Liver proteome of old versus young adult mice

Whole livers from old mice (19–21 months) were compared with livers from young adult mice (3–4 months) by label-free proteomics. Aging liver is known to accumulate immune cells and to lose part of the sex-biased pattern of metabolic gene expression seen in young adults.

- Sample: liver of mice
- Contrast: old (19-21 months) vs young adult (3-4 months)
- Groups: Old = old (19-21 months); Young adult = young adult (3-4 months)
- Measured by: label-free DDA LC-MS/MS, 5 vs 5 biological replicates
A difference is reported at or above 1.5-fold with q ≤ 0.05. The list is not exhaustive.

Of 2320 proteins tested, 45 were higher and 27 lower in “Old” than in “Young adult”.

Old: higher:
Immunoglobulin heavy constant mu (Ighm): 33-fold; Rho GDP-dissociation inhibitor 2 (Arhgdib): 4.2-fold; Serpin B6 (Serpinb6): 3.2-fold; Immunoglobulin kappa constant (Igkc): 2.9-fold; Immunoglobulin heavy constant gamma 2B (Ighg2b): 2.8-fold; Thymosin beta-4 (Tmsb4x): 2.7-fold; Annexin (Anxa1): 2.7-fold; Protein diaphanous homolog 1 (Diaph1): 2.6-fold; Annexin A3 (Anxa3): 2.5-fold; Immunity-related GTPase family M protein 3 (Igtp): 2.5-fold; Platelet-activating factor acetylhydrolase IB subunit beta (Pafah1b1): 2.4-fold; Haptoglobin (Hp): 2.1-fold; Platelet glycoprotein 4 (Cd36): 2.1-fold; Hemopexin (Hpx): 2.1-fold; Coactosin-like protein (Cotl1): 2-fold; Transmembrane protein 135 (Tmem135): 1.9-fold; Tropomyosin alpha-4 chain (Tpm4): 1.9-fold; H-2 class I histocompatibility antigen, D-B alpha chain (H2-D1/H2-L): 1.9-fold; Glutathione S-transferase Mu 2 (Gstm2): 1.8-fold; Signal transducer and activator of transcription 3 (Stat3): 1.8-fold; Synaptic vesicle membrane protein VAT-1 homolog (Vat1): 1.8-fold; Signal transducer and activator of transcription 1 (Stat1): 1.7-fold; Protein S100-A1 (S100a1): 1.7-fold; N-acetylgalactosamine kinase (Galk2): 1.7-fold; Inter-alpha-trypsin inhibitor heavy chain H1 (Itih1): 1.7-fold; Aldehyde dehydrogenase X, mitochondrial (Aldh1b1): 1.7-fold; ELAV-like protein 1 (Elavl1): 1.6-fold.
Fibrinogen beta chain (Fgb): 1.6-fold; Uridine 5'-monophosphate synthase (Umps): 1.6-fold; V-type proton ATPase subunit B, brain isoform (Atp6v1b2): 1.6-fold; Prothrombin (F2): 1.6-fold; Serotransferrin (Tf): 1.6-fold; Phosphoribosylformylglycinamidine synthase (Pfas): 1.5-fold; Deoxyguanosine kinase, mitochondrial (Dguok): 1.5-fold; Histamine N-methyltransferase (Hnmt): 1.5-fold; Acyl-coenzyme A diphosphatase NUDT19 (Nudt19): 1.5-fold; Deoxynucleoside triphosphate triphosphohydrolase SAMHD1 (Samhd1): 1.5-fold; Cholinesterase (Bche): 1.5-fold.

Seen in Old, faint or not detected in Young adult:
ADP-ribosylhydrolase ARH3 (Adprs): 5/5 replicates; Macrophage-capping protein (Capg): 4/5 replicates; Cytidine deaminase (Cda): 5/5 replicates; Ig kappa chain V-V region HP 93G7 (Igkv10-95): 4/5 replicates; Apolipoprotein L 9b (Apol9b): 5/5 replicates; Protein argonaute-2 (Ago2): 5/5 replicates; Chitinase-like protein 3 (Chil3): 4/5 replicates.

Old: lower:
Major urinary protein 5 (Mup8): 8.2-fold; NADPH-dependent 3-keto-steroid reductase Hsd3b5 (Hsd3b5): 5.5-fold; Solute carrier organic anion transporter family member 1A1 (Slco1a1): 5-fold; Major urinary protein 14 (Mup14): 2.7-fold; Acylcarnitine hydrolase (Ces2c): 2.5-fold; Cytochrome P450 7B1 (Cyp7b1): 2-fold; Cytochrome P450 1A2 (Cyp1a2): 2-fold; Cytochrome P450 4V2 (Cyp4v2): 1.9-fold; Heat shock 70 kDa protein 1B (Hspa1b/Hspa1a): 1.9-fold; Retinoid-inducible serine carboxypeptidase (Scpep1): 1.9-fold; Glutathione S-transferase P 1 (Gstp1): 1.8-fold; Selenium-binding protein 2 (Selenbp2): 1.8-fold; Estradiol 17-beta-dehydrogenase 2 (Hsd17b2): 1.7-fold; Aromatic-L-amino-acid decarboxylase (Ddc): 1.7-fold; UDP-glucuronosyltransferase (Ugt2b1): 1.7-fold; Tetratricopeptide repeat protein 39C (Ttc39c): 1.7-fold; Lysosomal alpha-glucosidase (Gaa): 1.7-fold; Cytochrome P450 2D9 (Cyp2d9): 1.6-fold; IgG receptor FcRn large subunit p51 (Fcgrt): 1.6-fold; Guanine nucleotide-binding protein subunit alpha-11 (Gna11): 1.6-fold; Ubiquinone biosynthesis O-methyltransferase, mitochondrial (Coq3): 1.6-fold; Carboxylesterase 3B (Ces3b): 1.6-fold.
ATP synthase peripheral stalk subunit F6, mitochondrial (Atp5pf): 1.6-fold; Equilibrative nucleoside transporter 1 (Slc29a1): 1.6-fold; Peroxisomal coenzyme A diphosphatase NUDT7 (Nudt7): 1.5-fold; Actin-related protein 2/3 complex subunit 1A (Arpc1a): 1.5-fold; Cytochrome b-c1 complex subunit 6, mitochondrial (Uqcrh): 1.5-fold.

Immunoglobulins (especially IgM heavy chain), markers of myeloid cells such as Chil3, Capg and Arhgdib, and the cytokine-signalling factors Stat1 and Stat3 rise in old livers, together with acute-phase plasma proteins such as haptoglobin and hemopexin, consistent with immune infiltration and inflammation in the aged organ. Falling proteins include major urinary proteins, Hsd3b5, Slco1a1, Cyp7b1 and other cytochromes P450, many of them sex-biased liver genes. Part of the increase may reflect a changed mix of cell types and blood-borne proteins rather than changes within hepatocytes.